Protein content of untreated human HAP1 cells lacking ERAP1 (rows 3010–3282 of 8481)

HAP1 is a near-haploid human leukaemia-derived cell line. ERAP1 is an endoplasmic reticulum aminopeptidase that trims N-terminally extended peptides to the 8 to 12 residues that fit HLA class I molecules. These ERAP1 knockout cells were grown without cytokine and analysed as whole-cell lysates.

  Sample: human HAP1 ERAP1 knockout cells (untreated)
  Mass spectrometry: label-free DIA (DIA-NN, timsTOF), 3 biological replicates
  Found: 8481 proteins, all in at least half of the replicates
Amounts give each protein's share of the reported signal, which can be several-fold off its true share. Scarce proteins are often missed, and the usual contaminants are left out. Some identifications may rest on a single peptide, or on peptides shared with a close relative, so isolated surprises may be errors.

  MTR, Methionine synthase [Q99707] [64 ppm]
  STRN, Striatin [O43815] [64 ppm]
  OBI1, ORC ubiquitin ligase 1 [Q5W0B1] [64 ppm]
  REXO4, RNA exonuclease 4 [Q9GZR2] [64 ppm]
  LIN7A, Protein lin-7 homolog A [O14910] [64 ppm]
  ATP11C, Phospholipid-transporting ATPase IG [Q8NB49] [64 ppm]
  LRWD1, Leucine-rich repeat and WD repeat-containing protein 1 [Q9UFC0] [64 ppm]
  PRKCD, Protein kinase C delta type [Q05655] [64 ppm]
  ERAL1, GTPase Era, mitochondrial [O75616] [64 ppm]
  OTX2, Homeobox protein OTX2 [P32243] [64 ppm]
  MED24, Mediator of RNA polymerase II transcription subunit 24 [O75448] [64 ppm]
  BCAS2, Pre-mRNA-splicing factor SPF27 [O75934] [64 ppm]
  SLBP, Histone RNA hairpin-binding protein [Q14493] [64 ppm]
  DDX28, Probable ATP-dependent RNA helicase DDX28 [Q9NUL7] [64 ppm]
  NDUFA6, NADH dehydrogenase [ubiquinone] 1 alpha subcomplex subunit 6 [P56556] [64 ppm]
  RIPOR1, Rho family-interacting cell polarization regulator 1 [Q6ZS17] [64 ppm]
  RBM6, RNA-binding protein 6 [P78332] [64 ppm]
  QDPR, Dihydropteridine reductase [P09417] [64 ppm]
  MLF2, Myeloid leukemia factor 2 [Q15773] [64 ppm]
  RAB9A, Ras-related protein Rab-9A [P51151] [64 ppm]
  NAA20, N-alpha-acetyltransferase 20 [P61599] [64 ppm]
  KIF20B, Kinesin-like protein KIF20B [Q96Q89] [64 ppm]
  ZFAND6, AN1-type zinc finger protein 6 [Q6FIF0] [64 ppm]
  CHD1L, Chromodomain-helicase-DNA-binding protein 1-like [Q86WJ1] [64 ppm]
  MBOAT7, Membrane-bound acylglycerophosphatidylinositol O-acyltransferase MBOAT7 [Q96N66] [63 ppm]
  PHKB, Phosphorylase b kinase regulatory subunit beta [Q93100] [63 ppm]
  GTF2E1, General transcription factor IIE subunit 1 [P29083] [63 ppm]
  KIF13B, Kinesin-like protein KIF13B [Q9NQT8] [63 ppm]
  THOC5, THO complex subunit 5 [Q13769] [63 ppm]
  HEATR3, HEAT repeat-containing protein 3 [Q7Z4Q2] [63 ppm]
  TFAP2C, Transcription factor AP-2 gamma [Q92754] [63 ppm]
  POP7, Ribonuclease P protein subunit p20 [O75817] [63 ppm]
  ENDOG, Endonuclease G, mitochondrial [Q14249] [63 ppm]
  CREBBP, CREB-binding protein [Q92793] [63 ppm]
  LMO7, LIM domain only protein 7 [Q8WWI1] [63 ppm]
  NELFB, Negative elongation factor B [Q8WX92] [63 ppm]
  COA6, Cytochrome c oxidase assembly factor 6 homolog [Q5JTJ3] [63 ppm]
  ACTMAP, Actin maturation protease [Q5BKX5] [63 ppm]
  OCIAD2, OCIA domain-containing protein 2 [Q56VL3] [63 ppm]
  GSTA4, Glutathione S-transferase A4 [O15217] [63 ppm]
  RAI14, Ankycorbin [Q9P0K7] [63 ppm]
  SCYL2, SCY1-like protein 2 [Q6P3W7] [63 ppm]
  RBP1, Retinol-binding protein 1 [P09455] [63 ppm]
  DDAH2, Putative hydrolase DDAH2 [O95865] [63 ppm]
  POLB, DNA polymerase beta [P06746] [62 ppm]
  NT5C2, Cytosolic purine 5'-nucleotidase [P49902] [62 ppm]
  MARS2, Methionine--tRNA ligase, mitochondrial [Q96GW9] [62 ppm]
  MRPL46, Large ribosomal subunit protein mL46 [Q9H2W6] [62 ppm]
  USP13, Ubiquitin carboxyl-terminal hydrolase 13 [Q92995] [62 ppm]
  RAB23, Ras-related protein Rab-23 [Q9ULC3] [62 ppm]
  CXXC1, CXXC-type zinc finger protein 1 [Q9P0U4] [62 ppm]
  PTRHD1, Putative peptidyl-tRNA hydrolase PTRHD1 [Q6GMV3] [62 ppm]
  TRMT6, tRNA (adenine(58)-N(1))-methyltransferase non-catalytic subunit TRM6 [Q9UJA5] [62 ppm]
  HIKESHI, Protein Hikeshi [Q53FT3] [62 ppm]
  MAP3K7, Mitogen-activated protein kinase kinase kinase 7 [O43318] [62 ppm]
  PDPR, Pyruvate dehydrogenase phosphatase regulatory subunit, mitochondrial [Q8NCN5] [62 ppm]
  BRAT1, Integrator complex assembly factor BRAT1 [Q6PJG6] [62 ppm]
  SSU72, RNA polymerase II subunit A C-terminal domain phosphatase SSU72 [Q9NP77] [62 ppm]
  ITSN2, Intersectin-2 [Q9NZM3] [62 ppm]
  PARP4, Protein mono-ADP-ribosyltransferase PARP4 [Q9UKK3] [62 ppm]
  MLH1, DNA mismatch repair protein Mlh1 [P40692] [62 ppm]
  CHTF18, Chromosome transmission fidelity protein 18 homolog [Q8WVB6] [62 ppm]
  LIN28B, Protein lin-28 homolog B [Q6ZN17] [62 ppm]
  SLC12A2, Solute carrier family 12 member 2 [P55011] [62 ppm]
  NUFIP1, FMR1-interacting protein NUFIP1 [Q9UHK0] [62 ppm]
  CENPE, Centromere-associated protein E [Q02224] [62 ppm]
  LZIC, Protein LZIC [Q8WZA0] [62 ppm]
  ATG7, Ubiquitin-like modifier-activating enzyme ATG7 [O95352] [62 ppm]
  NF1, Neurofibromin [P21359] [62 ppm]
  NCK2, Cytoplasmic protein NCK2 [O43639] [62 ppm]
  PIGK, GPI-anchor transamidase [Q92643] [62 ppm]
  ZNF195, Zinc finger protein 195 [O14628] [62 ppm]
  PLA2G7, Platelet-activating factor acetylhydrolase [Q13093] [62 ppm]
  CPSF4, Cleavage and polyadenylation specificity factor subunit 4 [O95639] [62 ppm]
  PCYT2, Ethanolamine-phosphate cytidylyltransferase [Q99447] [62 ppm]
  ATP6AP2, Renin receptor [O75787] [62 ppm]
  INTS13, Integrator complex subunit 13 [Q9NVM9] [62 ppm]
  CEP170, Centrosomal protein of 170 kDa [Q5SW79] [62 ppm]
  MAIP1, m-AAA protease-interacting protein 1, mitochondrial [Q8WWC4] [62 ppm]
  SQLE, Squalene monooxygenase [Q14534] [62 ppm]
  DYRK1A, Dual specificity tyrosine-phosphorylation-regulated kinase 1A [Q13627] [62 ppm]
  DHX57, Putative ATP-dependent RNA helicase DHX57 [Q6P158] [62 ppm]
  USP47, Ubiquitin carboxyl-terminal hydrolase 47 [Q96K76] [62 ppm]
  ADAM10, Disintegrin and metalloproteinase domain-containing protein 10 [O14672] [62 ppm]
  CCDC59, Thyroid transcription factor 1-associated protein 26 [Q9P031] [62 ppm]
  PPP2CB, Serine/threonine-protein phosphatase 2A catalytic subunit beta isoform [P62714] [62 ppm]
  GPX7, Glutathione peroxidase 7 [Q96SL4] [62 ppm]
  RNF126, E3 ubiquitin-protein ligase RNF126 [Q9BV68] [61 ppm]
  CCDC50, Coiled-coil domain-containing protein 50 [Q8IVM0] [61 ppm]
  NDUFS5, NADH dehydrogenase [ubiquinone] iron-sulfur protein 5 [O43920] [61 ppm]
  LAMTOR4, Ragulator complex protein LAMTOR4 [Q0VGL1] [61 ppm]
  APC, Adenomatous polyposis coli protein [P25054] [61 ppm]
  CHMP1A, Charged multivesicular body protein 1a [Q9HD42] [61 ppm]
  DIABLO, Diablo IAP-binding mitochondrial protein [Q9NR28] [61 ppm]
  DPYSL4, Dihydropyrimidinase-related protein 4 [O14531] [61 ppm]
  HIRIP3, HIRA-interacting protein 3 [Q9BW71] [61 ppm]
  DGUOK, Deoxyguanosine kinase, mitochondrial [Q16854] [61 ppm]
  LTN1, E3 ubiquitin-protein ligase listerin [O94822] [61 ppm]
  ARHGAP17, Rho GTPase-activating protein 17 [Q68EM7] [61 ppm]
  LCMT1, Leucine carboxyl methyltransferase 1 [Q9UIC8] [61 ppm]
  PANK4, 4'-phosphopantetheine phosphatase [Q9NVE7] [61 ppm]
  ERGIC2, Endoplasmic reticulum-Golgi intermediate compartment protein 2 [Q96RQ1] [61 ppm]
  CSNK2A2, Casein kinase II subunit alpha' [P19784] [61 ppm]
  TWF2, Twinfilin-2 [Q6IBS0] [61 ppm]
  DLG3, Disks large homolog 3 [Q92796] [61 ppm]
  MYT1L, Myelin transcription factor 1-like protein [Q9UL68] [61 ppm]
  PAF1, RNA polymerase II-associated factor 1 homolog [Q8N7H5] [61 ppm]
  FERMT1, Fermitin family homolog 1 [Q9BQL6] [61 ppm]
  SNUPN, Snurportin-1 [O95149] [61 ppm]
  METTL16, RNA N(6)-adenosine-methyltransferase METTL16 [Q86W50] [61 ppm]
  ARL2BP, ADP-ribosylation factor-like protein 2-binding protein [Q9Y2Y0] [61 ppm]
  MSH3, DNA mismatch repair protein Msh3 [P20585] [61 ppm]
  CCDC51, Mitochondrial potassium channel [Q96ER9] [61 ppm]
  TLK2, Serine/threonine-protein kinase tousled-like 2 [Q86UE8] [61 ppm]
  SMARCD2, SWI/SNF-related matrix-associated actin-dependent regulator of chromatin subfamily D member 2 [Q92925] [61 ppm]
  ANKFY1, Rabankyrin-5 [Q9P2R3] [61 ppm]
  TMEM165, Putative divalent cation/proton antiporter TMEM165 [Q9HC07] [61 ppm]
  VIPAS39, Spermatogenesis-defective protein 39 homolog [Q9H9C1] [61 ppm]
  MPC2, Mitochondrial pyruvate carrier 2 [O95563] [61 ppm]
  NDRG2, Protein NDRG2 [Q9UN36] [61 ppm]
  BICD2, Protein bicaudal D homolog 2 [Q8TD16] [61 ppm]
  DBR1, Lariat debranching enzyme [Q9UK59] [61 ppm]
  HSP90AB4P, Putative heat shock protein HSP 90-beta 4 [Q58FF6] [61 ppm]
  CRTAP, Cartilage-associated protein [O75718] [61 ppm]
  CHTOP, Chromatin target of PRMT1 protein [Q9Y3Y2] [61 ppm]
  TATDN1, Deoxyribonuclease TATDN1 [Q6P1N9] [61 ppm]
  MED16, Mediator of RNA polymerase II transcription subunit 16 [Q9Y2X0] [61 ppm]
  TUBGCP2, Gamma-tubulin complex component 2 [Q9BSJ2] [61 ppm]
  TMEM263, Transmembrane protein 263 [Q8WUH6] [61 ppm]
  TTC38, Tetratricopeptide repeat protein 38 [Q5R3I4] [61 ppm]
  NAGK, N-acetyl-D-glucosamine kinase [Q9UJ70] [61 ppm]
  ARHGEF2, Rho guanine nucleotide exchange factor 2 [Q92974] [61 ppm]
  TAPBP, Tapasin [O15533] [61 ppm]
  AFG2B, ATPase family gene 2 protein homolog B [Q9BVQ7] [61 ppm]
  C2orf49, Ashwin [Q9BVC5] [60 ppm]
  WDR37, WD repeat-containing protein 37 [Q9Y2I8] [60 ppm]
  DPY30, Protein dpy-30 homolog [Q9C005] [60 ppm]
  CLSPN, Claspin [Q9HAW4] [60 ppm]
  PLEKHF2, Pleckstrin homology domain-containing family F member 2 [Q9H8W4] [60 ppm]
  TTK, Dual specificity protein kinase TTK [P33981] [60 ppm]
  RAB3D, Ras-related protein Rab-3D [O95716] [60 ppm]
  ADISSP, Adipose-secreted signaling protein [Q9GZN8] [60 ppm]
  TBC1D5, TBC1 domain family member 5 [Q92609] [60 ppm]
  MAP7D1, MAP7 domain-containing protein 1 [Q3KQU3] [60 ppm]
  COMT, Catechol O-methyltransferase [P21964] [60 ppm]
  BPGM, Bisphosphoglycerate mutase [P07738] [60 ppm]
  EHMT2, Histone-lysine N-methyltransferase EHMT2 [Q96KQ7] [60 ppm]
  ALG1, Chitobiosyldiphosphodolichol beta-mannosyltransferase [Q9BT22] [60 ppm]
  NRF1, Nuclear respiratory factor 1 [Q16656] [60 ppm]
  RAB5A, Ras-related protein Rab-5A [P20339] [60 ppm]
  MORF4L2, Mortality factor 4-like protein 2 [Q15014] [60 ppm]
  ELMOD2, ELMO domain-containing protein 2 [Q8IZ81] [60 ppm]
  HDAC6, Protein deacetylase HDAC6 [Q9UBN7] [60 ppm]
  SEPTIN10, Septin-10 [Q9P0V9] [60 ppm]
  SUGP1, SURP and G-patch domain-containing protein 1 [Q8IWZ8] [60 ppm]
  SPTLC2, Serine palmitoyltransferase 2 [O15270] [60 ppm]
  IVD, Isovaleryl-CoA dehydrogenase, mitochondrial [P26440] [60 ppm]
  LONP2, Lon protease homolog 2, peroxisomal [Q86WA8] [60 ppm]
  GGA2, ADP-ribosylation factor-binding protein GGA2 [Q9UJY4] [60 ppm]
  NCBP2, Nuclear cap-binding protein subunit 2 [P52298] [60 ppm]
  QSOX2, Sulfhydryl oxidase 2 [Q6ZRP7] [60 ppm]
  SKA3, Spindle and kinetochore-associated protein 3 [Q8IX90] [60 ppm]
  ANAPC4, Anaphase-promoting complex subunit 4 [Q9UJX5] [60 ppm]
  GNB1L, Guanine nucleotide-binding protein subunit beta-like protein 1 [Q9BYB4] [60 ppm]
  VKORC1L1, Vitamin K epoxide reductase complex subunit 1-like protein 1 [Q8N0U8] [60 ppm]
  NQO2, Ribosyldihydronicotinamide dehydrogenase [quinone] [P16083] [60 ppm]
  BOD1L1, Biorientation of chromosomes in cell division protein 1-like 1 [Q8NFC6] [60 ppm]
  PPT2, Lysosomal thioesterase PPT2 [Q9UMR5] [60 ppm]
  OBSL1, Obscurin-like protein 1 [O75147] [60 ppm]
  AIDA, Axin interactor, dorsalization-associated protein [Q96BJ3] [60 ppm]
  PSRC1, Proline/serine-rich coiled-coil protein 1 [Q6PGN9] [60 ppm]
  MGME1, Mitochondrial genome maintenance exonuclease 1 [Q9BQP7] [60 ppm]
  GCLM, Glutamate--cysteine ligase regulatory subunit [P48507] [60 ppm]
  PMF1, Polyamine-modulated factor 1 [Q6P1K2] [60 ppm]
  RBM5, RNA-binding protein 5 [P52756] [60 ppm]
  NUCB2, Nucleobindin-2 [P80303] [60 ppm]
  MYO10, Unconventional myosin-X [Q9HD67] [60 ppm]
  MECP2, Methyl-CpG-binding protein 2 [P51608] [60 ppm]
  TRMT1, tRNA (guanine(26)-N(2))-dimethyltransferase [Q9NXH9] [60 ppm]
  PSMD10, 26S proteasome non-ATPase regulatory subunit 10 [O75832] [59 ppm]
  ZC3H7B, Zinc finger CCCH domain-containing protein 7B [Q9UGR2] [59 ppm]
  WASHC4, WASH complex subunit 4 [Q2M389] [59 ppm]
  CASP8, Caspase-8 [Q14790] [59 ppm]
  OSGEP, tRNA N6-adenosine threonylcarbamoyltransferase [Q9NPF4] [59 ppm]
  MRPL13, Large ribosomal subunit protein uL13m [Q9BYD1] [59 ppm]
  ENOSF1, Mitochondrial enolase superfamily member 1 [Q7L5Y1] [59 ppm]
  TMCO1, Calcium load-activated calcium channel [Q9UM00] [59 ppm]
  CDK8, Cyclin-dependent kinase 8 [P49336] [59 ppm]
  CCDC25, Coiled-coil domain-containing protein 25 [Q86WR0] [59 ppm]
  PPIP5K2, Inositol hexakisphosphate and diphosphoinositol-pentakisphosphate kinase 2 [O43314] [59 ppm]
  HMCES, Abasic site processing protein HMCES [Q96FZ2] [59 ppm]
  CTSC, Dipeptidyl peptidase 1 [P53634] [59 ppm]
  UTRN, Utrophin [P46939] [59 ppm]
  KLHL13, Kelch-like protein 13 [Q9P2N7] [59 ppm]
  JAM3, Junctional adhesion molecule C [Q9BX67] [59 ppm]
  MRPS17, Small ribosomal subunit protein uS17m [Q9Y2R5] [59 ppm]
  GLMN, Glomulin [Q92990] [59 ppm]
  GDPD1, Lysophospholipase D GDPD1 [Q8N9F7] [59 ppm]
  FDX1, Adrenodoxin, mitochondrial [P10109] [59 ppm]
  JTB, Protein JTB [O76095] [59 ppm]
  SUFU, Suppressor of fused homolog [Q9UMX1] [59 ppm]
  AKAP8L, A-kinase anchor protein 8-like [Q9ULX6] [59 ppm]
  ASH2L, Set1/Ash2 histone methyltransferase complex subunit ASH2 [Q9UBL3] [59 ppm]
  XPO6, Exportin-6 [Q96QU8] [59 ppm]
  PLCL2, Inactive phospholipase C-like protein 2 [Q9UPR0] [59 ppm]
  ZNF687, Zinc finger protein 687 [Q8N1G0] [59 ppm]
  LYPLAL1, Lysophospholipase-like protein 1 [Q5VWZ2] [59 ppm]
  B4GAT1, Beta-1,4-glucuronyltransferase 1 [O43505] [59 ppm]
  LRRC8D, Volume-regulated anion channel subunit LRRC8D [Q7L1W4] [59 ppm]
  TMEM214, Transmembrane protein 214 [Q6NUQ4] [59 ppm]
  P3H1, Prolyl 3-hydroxylase 1 [Q32P28] [59 ppm]
  CDK9, Cyclin-dependent kinase 9 [P50750] [59 ppm]
  ACSL4, Long-chain-fatty-acid--CoA ligase 4 [O60488] [59 ppm]
  RCN3, Reticulocalbin-3 [Q96D15] [59 ppm]
  EXOC7, Exocyst complex component 7 [Q9UPT5] [59 ppm]
  EML3, Echinoderm microtubule-associated protein-like 3 [Q32P44] [59 ppm]
  CWC22, Pre-mRNA-splicing factor CWC22 homolog [Q9HCG8] [59 ppm]
  CCNB2, G2/mitotic-specific cyclin-B2 [O95067] [59 ppm]
  CCNH, Cyclin-H [P51946] [59 ppm]
  ARMCX3, Armadillo repeat-containing X-linked protein 3 [Q9UH62] [59 ppm]
  MYCBP2, E3 ubiquitin-protein ligase MYCBP2 [O75592] [59 ppm]
  BPNT2, Golgi-resident adenosine 3',5'-bisphosphate 3'-phosphatase [Q9NX62] [59 ppm]
  CHEK1, Serine/threonine-protein kinase Chk1 [O14757] [59 ppm]
  CWF19L2, CWF19-like protein 2 [Q2TBE0] [59 ppm]
  CDCA5, Sororin [Q96FF9] [59 ppm]
  GINS2, DNA replication complex GINS protein PSF2 [Q9Y248] [59 ppm]
  DCTN5, Dynactin subunit 5 [Q9BTE1] [58 ppm]
  PPOX, Protoporphyrinogen oxidase [P50336] [58 ppm]
  SYNJ2BP, Synaptojanin-2-binding protein [P57105] [58 ppm]
  MRPL37, Large ribosomal subunit protein mL37 [Q9BZE1] [58 ppm]
  C17orf75, Protein Njmu-R1 [Q9HAS0] [58 ppm]
  LSR, Lipolysis-stimulated lipoprotein receptor [Q86X29] [58 ppm]
  TRIP11, Thyroid receptor-interacting protein 11 [Q15643] [58 ppm]
  CLPTM1L, Lipid scramblase CLPTM1L [Q96KA5] [58 ppm]
  LRRC1, Leucine-rich repeat-containing protein 1 [Q9BTT6] [58 ppm]
  GTF2B, Transcription initiation factor IIB [Q00403] [58 ppm]
  GNPNAT1, Glucosamine 6-phosphate N-acetyltransferase [Q96EK6] [58 ppm]
  CELF2, CUGBP Elav-like family member 2 [O95319] [58 ppm]
  RNF114, E3 ubiquitin-protein ligase RNF114 [Q9Y508] [58 ppm]
  ADD2, Beta-adducin [P35612] [58 ppm]
  TRIM5, Tripartite motif-containing protein 5 [Q9C035] [58 ppm]
  RNASEH2B, Ribonuclease H2 subunit B [Q5TBB1] [58 ppm]
  METTL3, N(6)-adenosine-methyltransferase catalytic subunit METTL3 [Q86U44] [58 ppm]
  SMYD3, Histone-lysine N-methyltransferase SMYD3 [Q9H7B4] [58 ppm]
  RIOK2, Serine/threonine-protein kinase RIO2 [Q9BVS4] [58 ppm]
  L3HYPDH, Trans-3-hydroxy-L-proline dehydratase [Q96EM0] [58 ppm]
  HIBADH, 3-hydroxyisobutyrate dehydrogenase, mitochondrial [P31937] [58 ppm]
  DUSP3, Dual specificity protein phosphatase 3 [P51452] [58 ppm]
  ABRAXAS2, BRISC complex subunit Abraxas 2 [Q15018] [58 ppm]
  POGLUT2, Protein O-glucosyltransferase 2 [Q6UW63] [58 ppm]
  MOXD1, DBH-like monooxygenase protein 1 [Q6UVY6] [58 ppm]
  MORF4L1, Mortality factor 4-like protein 1 [Q9UBU8] [58 ppm]
  DIAPH3, Protein diaphanous homolog 3 [Q9NSV4] [58 ppm]
  ITGAV, Integrin alpha-V [P06756] [58 ppm]
  SMAD4, Mothers against decapentaplegic homolog 4 [Q13485] [58 ppm]
  TASOR2, Protein TASOR 2 [Q5VWN6] [58 ppm]
  NSD1, Histone-lysine N-methyltransferase, H3 lysine-36 specific [Q96L73] [58 ppm]
  INTS12, Integrator complex subunit 12 [Q96CB8] [58 ppm]
  RELA, Transcription factor p65 [Q04206] [58 ppm]
  CSNK1D, Casein kinase I isoform delta [P48730] [58 ppm]
  RIOX2, Ribosomal oxygenase 2 [Q8IUF8] [58 ppm]
  SGPL1, Sphingosine-1-phosphate lyase 1 [O95470] [58 ppm]
  COPS7B, COP9 signalosome complex subunit 7b [Q9H9Q2] [58 ppm]
  FBXL18, F-box/LRR-repeat protein 18 [Q96ME1] [58 ppm]
  DHX8, ATP-dependent RNA helicase DHX8 [Q14562] [58 ppm]
  RBFOX2, RNA binding protein fox-1 homolog 2 [O43251] [58 ppm]
  RANBP6, Ran-binding protein 6 [O60518] [58 ppm]
  TUT4, Terminal uridylyltransferase 4 [Q5TAX3] [58 ppm]
  AKAP11, A-kinase anchor protein 11 [Q9UKA4] [58 ppm]
  SLC25A23, Mitochondrial adenyl nucleotide antiporter SLC25A23 [Q9BV35] [58 ppm, detected in 2 of 3]
  TARBP2, RISC-loading complex subunit TARBP2 [Q15633] [58 ppm]
  RALGAPB, Ral GTPase-activating protein subunit beta [Q86X10] [58 ppm]
  TDRD3, Tudor domain-containing protein 3 [Q9H7E2] [58 ppm]